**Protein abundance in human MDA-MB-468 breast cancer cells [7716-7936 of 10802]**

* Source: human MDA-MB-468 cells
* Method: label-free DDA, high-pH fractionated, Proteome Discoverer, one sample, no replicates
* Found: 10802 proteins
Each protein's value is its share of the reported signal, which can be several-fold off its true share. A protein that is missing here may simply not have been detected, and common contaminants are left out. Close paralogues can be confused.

| rank | gene name | description | amount (ppm) |
| --- | --- | --- | --- |
| 7716 | SGCD | Delta-sarcoglycan | 3 |
| 7717 | KXD1 | KxDL motif-containing protein 1 | 3 |
| 7718 | IL17RA | Interleukin-17 receptor A | 3 |
| 7719 | DEPDC1 | DEP domain-containing protein 1A | 3 |
| 7720 | HAAO | 3-hydroxyanthranilate 3,4-dioxygenase | 3 |
| 7721 | CTNNAL1 | Alpha-catulin | 3 |
| 7722 | CA9 | Carbonic anhydrase 9 | 2.9 |
| 7723 | RFXAP | Regulatory factor X-associated protein | 2.9 |
| 7724 | WWC3 | Protein WWC3 | 2.9 |
| 7725 | METTL8 | tRNA N(3)-cytidine methyltransferase METTL8, mitochondrial | 2.9 |
| 7726 | PAIP2 | Polyadenylate-binding protein-interacting protein 2 | 2.9 |
| 7727 | HOMEZ | Homeobox and leucine zipper protein Homez | 2.9 |
| 7728 | RIC1 | Guanine nucleotide exchange factor subunit RIC1 | 2.9 |
| 7729 | RTEL1 | Regulator of telomere elongation helicase 1 | 2.9 |
| 7730 | FAS | Tumor necrosis factor receptor superfamily member 6 | 2.9 |
| 7731 | TEDC1 | Tubulin epsilon and delta complex protein 1 | 2.9 |
| 7732 | BNIP3L | BCL2/adenovirus E1B 19 kDa protein-interacting protein 3-like | 2.9 |
| 7733 | B3GALNT2 | UDP-GalNAc:beta-1,3-N-acetylgalactosaminyltransferase 2 | 2.9 |
| 7734 | RFFL | E3 ubiquitin-protein ligase rififylin | 2.9 |
| 7735 | NYNRIN | Protein NYNRIN | 2.9 |
| 7736 | RYBP | RING1 and YY1-binding protein | 2.9 |
| 7737 | CCND1 | G1/S-specific cyclin-D1 | 2.9 |
| 7738 | PCDH10 | Protocadherin-10 | 2.9 |
| 7739 | YY1AP1 | YY1-associated protein 1 | 2.9 |
| 7740 | HYKK | Hydroxylysine kinase | 2.9 |
| 7741 | CARD6 | Caspase recruitment domain-containing protein 6 | 2.9 |
| 7742 | SFXN5 | Sideroflexin-5 | 2.9 |
| 7743 | ST6GALNAC5 | Alpha-N-acetylgalactosaminide alpha-2,6-sialyltransferase 5 | 2.9 |
| 7744 | PCBP4 | Poly(rC)-binding protein 4 | 2.9 |
| 7745 | NSUN3 | tRNA (cytosine(34)-C(5))-methyltransferase, mitochondrial | 2.9 |
| 7746 | FAM171A1 | Protein FAM171A1 | 2.9 |
| 7747 | CD74 | HLA class II histocompatibility antigen gamma chain | 2.9 |
| 7748 | ODC1 | Ornithine decarboxylase | 2.9 |
| 7749 | TM7SF3 | Transmembrane 7 superfamily member 3 | 2.9 |
| 7750 | PTPRE | Receptor-type tyrosine-protein phosphatase epsilon | 2.9 |
| 7751 | CLOCK | Circadian locomoter output cycles protein kaput | 2.9 |
| 7752 | CFAP410 | Cilia- and flagella-associated protein 410 | 2.9 |
| 7753 | FAN1 | Fanconi-associated nuclease 1 | 2.9 |
| 7754 | FBXL8 | F-box/LRR-repeat protein 8 | 2.9 |
| 7755 | FUT9 | 4-galactosyl-N-acetylglucosaminide 3-alpha-L-fucosyltransferase 9 | 2.9 |
| 7756 | TRAPPC2B | Trafficking protein particle complex subunit 2B | 2.9 |
| 7757 | ZBTB18 | Zinc finger and BTB domain-containing protein 18 | 2.9 |
| 7758 | C6orf120 | UPF0669 protein C6orf120 | 2.9 |
| 7759 | ZNF672 | Zinc finger protein 672 | 2.9 |
| 7760 | MAPDA | N6-Methyl-AMP deaminase | 2.9 |
| 7761 | ZNF195 | Zinc finger protein 195 | 2.9 |
| 7762 | RUNDC1 | RUN domain-containing protein 1 | 2.9 |
| 7763 | CDH17 | Cadherin-17 | 2.9 |
| 7764 | SEMA4C | Semaphorin-4C | 2.9 |
| 7765 | ASNSD1 | Asparagine synthetase domain-containing protein 1 | 2.9 |
| 7766 | FSTL1 | Follistatin-related protein 1 | 2.9 |
| 7767 | PBLD | Phenazine biosynthesis-like domain-containing protein | 2.9 |
| 7768 | RAD51AP1 | RAD51-associated protein 1 | 2.9 |
| 7769 | C1D | Nuclear nucleic acid-binding protein C1D | 2.9 |
| 7770 | ZNF652 | Zinc finger protein 652 | 2.9 |
| 7771 | NFKBIA | NF-kappa-B inhibitor alpha | 2.9 |
| 7772 | DOLK | Dolichol kinase | 2.9 |
| 7773 | DCP1B | mRNA-decapping enzyme 1B | 2.8 |
| 7774 | LMO4 | LIM domain transcription factor LMO4 | 2.8 |
| 7775 | APOBEC3G | DNA dC->dU-editing enzyme APOBEC-3G | 2.8 |
| 7776 | VPS26C | Vacuolar protein sorting-associated protein 26C | 2.8 |
| 7777 | TRIB3 | Tribbles homolog 3 | 2.8 |
| 7778 | FOXM1 | Forkhead box protein M1 | 2.8 |
| 7779 | CYTH3 | Cytohesin-3 | 2.8 |
| 7780 | GPAM | Glycerol-3-phosphate acyltransferase 1, mitochondrial | 2.8 |
| 7781 | SNX16 | Sorting nexin-16 | 2.8 |
| 7782 | FANCB | Fanconi anemia group B protein | 2.8 |
| 7783 | CMTM4 | CKLF-like MARVEL transmembrane domain-containing protein 4 | 2.8 |
| 7784 | ONECUT3 | One cut domain family member 3 | 2.8 |
| 7785 | PHYHD1 | Phytanoyl-CoA dioxygenase domain-containing protein 1 | 2.8 |
| 7786 | HLA-DRA | HLA class II histocompatibility antigen, DR alpha chain | 2.8 |
| 7787 | INA | Alpha-internexin | 2.8 |
| 7788 | H2AC25 | Histone H2A type 3 | 2.8 |
| 7789 | ZNF263 | Zinc finger protein 263 | 2.8 |
| 7790 | ESPN | Espin | 2.8 |
| 7791 | ACTN3 | Alpha-actinin-3 | 2.8 |
| 7792 | GPR108 | Protein GPR108 | 2.8 |
| 7793 | HFE | Hereditary hemochromatosis protein | 2.8 |
| 7794 | DCAF5 | DDB1- and CUL4-associated factor 5 | 2.8 |
| 7795 | ZNRF1 | E3 ubiquitin-protein ligase ZNRF1 | 2.8 |
| 7796 | VASN | Vasorin | 2.8 |
| 7797 | MPV17 | Mitochondrial inner membrane protein Mpv17 | 2.8 |
| 7798 | PROX1 | Prospero homeobox protein 1 | 2.8 |
| 7799 | TRIAP1 | TP53-regulated inhibitor of apoptosis 1 | 2.8 |
| 7800 | FBRS | Probable fibrosin-1 | 2.8 |
| 7801 | FBXL20 | F-box/LRR-repeat protein 20 | 2.8 |
| 7802 | RCBTB2 | RCC1 and BTB domain-containing protein 2 | 2.8 |
| 7803 | ABHD5 | 1-acylglycerol-3-phosphate O-acyltransferase ABHD5 | 2.8 |
| 7804 | MIEF2 | Mitochondrial dynamics protein MID49 | 2.8 |
| 7805 | EVL | Ena/VASP-like protein | 2.8 |
| 7806 | APLF | Aprataxin and PNK-like factor | 2.8 |
| 7807 | BCL6 | B-cell lymphoma 6 protein | 2.8 |
| 7808 | SLC39A10 | Zinc transporter ZIP10 | 2.8 |
| 7809 | PPP4R4 | Serine/threonine-protein phosphatase 4 regulatory subunit 4 | 2.8 |
| 7810 | FBXL19 | F-box/LRR-repeat protein 19 | 2.8 |
| 7811 | SMARCD3 | SWI/SNF-related matrix-associated actin-dependent regulator of chromatin subfamily D member 3 | 2.8 |
| 7812 | GBA3 | Cytosolic beta-glucosidase | 2.8 |
| 7813 | INIP | SOSS complex subunit C | 2.8 |
| 7814 | CCDC117 | Coiled-coil domain-containing protein 117 | 2.8 |
| 7815 | LRP12 | Low-density lipoprotein receptor-related protein 12 | 2.8 |
| 7816 | RASEF | Ras and EF-hand domain-containing protein | 2.8 |
| 7817 | ZFP1 | Zinc finger protein 1 homolog | 2.8 |
| 7818 | LRRC8B | Volume-regulated anion channel subunit LRRC8B | 2.8 |
| 7819 | SP140L | Nuclear body protein SP140-like protein | 2.8 |
| 7820 | DEPTOR | DEP domain-containing mTOR-interacting protein | 2.8 |
| 7821 | MEF2A | Myocyte-specific enhancer factor 2A | 2.8 |
| 7822 | MPC1 | Mitochondrial pyruvate carrier 1 | 2.8 |
| 7823 | DUSP22 | Dual specificity protein phosphatase 22 | 2.8 |
| 7824 | SOX4 | Transcription factor SOX-4 | 2.8 |
| 7825 | SH3YL1 | SH3 domain-containing YSC84-like protein 1 | 2.7 |
| 7826 | BRI3 | Membrane protein BRI3 | 2.7 |
| 7827 | BST2 | Bone marrow stromal antigen 2 | 2.7 |
| 7828 | TADA2A | Transcriptional adapter 2-alpha | 2.7 |
| 7829 | PELI2 | E3 ubiquitin-protein ligase pellino homolog 2 | 2.7 |
| 7830 | DNTTIP1 | Deoxynucleotidyltransferase terminal-interacting protein 1 | 2.7 |
| 7831 | SMURF1 | E3 ubiquitin-protein ligase SMURF1 | 2.7 |
| 7832 | SAT2 | Thialysine N-epsilon-acetyltransferase | 2.7 |
| 7833 | OSTC | Oligosaccharyltransferase complex subunit OSTC | 2.7 |
| 7834 | UQCC6 | Ubiquinol-cytochrome c reductase complex assembly factor 6 | 2.7 |
| 7835 | CXXC5 | CXXC-type zinc finger protein 5 | 2.7 |
| 7836 | SOWAHD | Ankyrin repeat domain-containing protein SOWAHD | 2.7 |
| 7837 | MFSD1 | Lysosomal dipeptide transporter MFSD1 | 2.7 |
| 7838 | EPHA1 | Ephrin type-A receptor 1 | 2.7 |
| 7839 | CEMIP | Cell migration-inducing and hyaluronan-binding protein | 2.7 |
| 7840 | PDE9A | High affinity cGMP-specific 3',5'-cyclic phosphodiesterase 9A | 2.7 |
| 7841 | MBTD1 | MBT domain-containing protein 1 | 2.7 |
| 7842 | HSPA12A | Heat shock 70 kDa protein 12A | 2.7 |
| 7843 | LPCAT4 | Lysophospholipid acyltransferase LPCAT4 | 2.7 |
| 7844 | RIN2 | Ras and Rab interactor 2 | 2.7 |
| 7845 | NDUFA1 | NADH dehydrogenase [ubiquinone] 1 alpha subcomplex subunit 1 | 2.7 |
| 7846 | PCMTD1 | Protein-L-isoaspartate O-methyltransferase domain-containing protein 1 | 2.7 |
| 7847 | DHRSX | Polyprenol dehydrogenase | 2.7 |
| 7848 | PDCD7 | Programmed cell death protein 7 | 2.7 |
| 7849 | SH3BP2 | SH3 domain-binding protein 2 | 2.7 |
| 7850 | ANGPTL2 | Angiopoietin-related protein 2 | 2.7 |
| 7851 | H1-2 | Histone H1.2 | 2.7 |
| 7852 | RASSF8 | Ras association domain-containing protein 8 | 2.7 |
| 7853 | COX19 | Cytochrome c oxidase assembly protein COX19 | 2.7 |
| 7854 | FAM168B | Myelin-associated neurite-outgrowth inhibitor | 2.7 |
| 7855 | ZSCAN26 | Zinc finger and SCAN domain-containing protein 26 | 2.7 |
| 7856 | TAF1A | TATA box-binding protein-associated factor RNA polymerase I subunit A | 2.7 |
| 7857 | MCM9 | DNA helicase MCM9 | 2.7 |
| 7858 | TMEM181 | Transmembrane protein 181 | 2.7 |
| 7859 | NPRL2 | GATOR1 complex protein NPRL2 | 2.7 |
| 7860 | ARHGEF38 | Rho guanine nucleotide exchange factor 38 | 2.7 |
| 7861 | KDM4C | Lysine-specific demethylase 4C | 2.7 |
| 7862 | BICRAL | BRD4-interacting chromatin-remodeling complex-associated protein-like | 2.7 |
| 7863 | GATA6 | Transcription factor GATA-6 | 2.7 |
| 7864 | OTULINL | Inactive ubiquitin thioesterase OTULINL | 2.7 |
| 7865 | PSD4 | PH and SEC7 domain-containing protein 4 | 2.7 |
| 7866 | ZKSCAN4 | Zinc finger protein with KRAB and SCAN domains 4 | 2.7 |
| 7867 | ENDOV | Endonuclease V | 2.7 |
| 7868 | SLC35A5 | UDP-sugar transporter protein SLC35A5 | 2.7 |
| 7869 | SPATA2 | Spermatogenesis-associated protein 2 | 2.7 |
| 7870 | LGR4 | Leucine-rich repeat-containing G-protein coupled receptor 4 | 2.6 |
| 7871 | TBC1D9 | TBC1 domain family member 9 | 2.6 |
| 7872 | TOPORS | E3 ubiquitin-protein ligase Topors | 2.6 |
| 7873 | PNMA3 | Paraneoplastic antigen Ma3 | 2.6 |
| 7874 | UPK3BL2 | Uroplakin-3b-like protein 2 | 2.6 |
| 7875 | SLX4 | Structure-specific endonuclease subunit SLX4 | 2.6 |
| 7876 | TTC14 | Tetratricopeptide repeat protein 14 | 2.6 |
| 7877 | ATG14 | Beclin 1-associated autophagy-related key regulator | 2.6 |
| 7878 | RNF168 | E3 ubiquitin-protein ligase RNF168 | 2.6 |
| 7879 | SLC35F5 | Solute carrier family 35 member F5 | 2.6 |
| 7880 | DENND2D | DENN domain-containing protein 2D | 2.6 |
| 7881 | EFNB2 | Ephrin-B2 | 2.6 |
| 7882 | SPRY1 | Protein sprouty homolog 1 | 2.6 |
| 7883 | WDFY2 | WD repeat and FYVE domain-containing protein 2 | 2.6 |
| 7884 | TIPIN | TIMELESS-interacting protein | 2.6 |
| 7885 | SRD5A3 | Polyprenal reductase | 2.6 |
| 7886 | NSUN7 | Putative methyltransferase NSUN7 | 2.6 |
| 7887 | LCMT2 | tRNA wybutosine-synthesizing protein 4 | 2.6 |
| 7888 | NAAA | N-acylethanolamine-hydrolyzing acid amidase | 2.6 |
| 7889 | ZDHHC7 | Palmitoyltransferase ZDHHC7 | 2.6 |
| 7890 | DCBLD1 | Discoidin, CUB and LCCL domain-containing protein 1 | 2.6 |
| 7891 | FANCA | Fanconi anemia group A protein | 2.6 |
| 7892 | RAB17 | Ras-related protein Rab-17 | 2.6 |
| 7893 | TINAGL1 | Tubulointerstitial nephritis antigen-like | 2.6 |
| 7894 | JADE1 | Protein Jade-1 | 2.6 |
| 7895 | ADAM23 | Disintegrin and metalloproteinase domain-containing protein 23 | 2.6 |
| 7896 | ZFP30 | Zinc finger protein 30 homolog | 2.6 |
| 7897 | PDE4B | 3',5'-cyclic-AMP phosphodiesterase 4B | 2.6 |
| 7898 | PIGB | GPI alpha-1,2-mannosyltransferase 3 | 2.6 |
| 7899 | PEX11A | Peroxisomal membrane protein 11A | 2.6 |
| 7900 | EME1 | Structure-specific endonuclease subunit EME1 | 2.6 |
| 7901 | TMEM68 | DGAT1/2-independent enzyme synthesizing storage lipids | 2.6 |
| 7902 | BBC3 | Bcl-2-binding component 3, isoforms 1/2 | 2.6 |
| 7903 | DNAJC15 | DnaJ homolog subfamily C member 15 | 2.6 |
| 7904 | FBXL3 | F-box/LRR-repeat protein 3 | 2.6 |
| 7905 | TET2 | Methylcytosine dioxygenase TET2 | 2.6 |
| 7906 | NUDT4B | Diphosphoinositol polyphosphate phosphohydrolase NUDT4B | 2.6 |
| 7907 | RFK | Riboflavin kinase | 2.6 |
| 7908 | CAMK1 | Calcium/calmodulin-dependent protein kinase type 1 | 2.6 |
| 7909 | ADAT2 | tRNA-specific adenosine deaminase 2 | 2.6 |
| 7910 | PCMTD2 | Protein-L-isoaspartate O-methyltransferase domain-containing protein 2 | 2.6 |
| 7911 | IGFBP5 | Insulin-like growth factor-binding protein 5 | 2.6 |
| 7912 | CECR2 | Chromatin remodeling regulator CECR2 | 2.6 |
| 7913 | MINDY4 | Probable ubiquitin carboxyl-terminal hydrolase MINDY-4 | 2.6 |
| 7914 | ZNF264 | Zinc finger protein 264 | 2.5 |
| 7915 | SLC12A7 | Solute carrier family 12 member 7 | 2.5 |
| 7916 | TMSB10 | Thymosin beta-10 | 2.5 |
| 7917 | KAT2B | Histone acetyltransferase KAT2B | 2.5 |
| 7918 | VAMP4 | Vesicle-associated membrane protein 4 | 2.5 |
| 7919 | ZDHHC17 | Palmitoyltransferase ZDHHC17 | 2.5 |
| 7920 | B4GALNT3 | Beta-1,4-N-acetylgalactosaminyltransferase 3 | 2.5 |
| 7921 | ITM2C | Integral membrane protein 2C | 2.5 |
| 7922 | RNF167 | E3 ubiquitin-protein ligase RNF167 | 2.5 |
| 7923 | GREB1 | Protein GREB1 | 2.5 |
| 7924 | PTPRS | Receptor-type tyrosine-protein phosphatase S | 2.5 |
| 7925 | STK17B | Serine/threonine-protein kinase 17B | 2.5 |
| 7926 | POC5 | Centrosomal protein POC5 | 2.5 |
| 7927 | CEP20 | Centrosomal protein 20 | 2.5 |
| 7928 | ACP3 | Prostatic acid phosphatase | 2.5 |
| 7929 | AGXT2 | Alanine--glyoxylate aminotransferase 2, mitochondrial | 2.5 |
| 7930 | TTC31 | Tetratricopeptide repeat protein 31 | 2.5 |
| 7931 | CACNA2D1 | Voltage-dependent calcium channel subunit alpha-2/delta-1 | 2.5 |
| 7932 | RASAL1 | RasGAP-activating-like protein 1 | 2.5 |
| 7933 | SREBF1 | Sterol regulatory element-binding protein 1 | 2.5 |
| 7934 | SNAPC1 | snRNA-activating protein complex subunit 1 | 2.5 |
| 7935 | MFSD3 | Major facilitator superfamily domain-containing protein 3 | 2.5 |
| 7936 | ZNF518A | Zinc finger protein 518A | 2.5 |